Rattus norvegicus RGD1306148 (expressed sequence AI314180)

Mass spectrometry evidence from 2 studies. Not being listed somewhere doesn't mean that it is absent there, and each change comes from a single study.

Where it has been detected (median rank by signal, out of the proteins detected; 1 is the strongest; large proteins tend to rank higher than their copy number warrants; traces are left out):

spermatocytes [rank 450 of 4300 (1 study)]
spermatids [rank 490 of 4200 (1 study)]
left atrium [rank 670 of 5600 (1 study)]
Sertoli cells [rank 600 of 4400 (1 study)]
right atrium [rank 750 of 5700 (1 study)]
left ventricle [rank 740 of 5400 (1 study)]
right ventricle [rank 740 of 5300 (1 study)]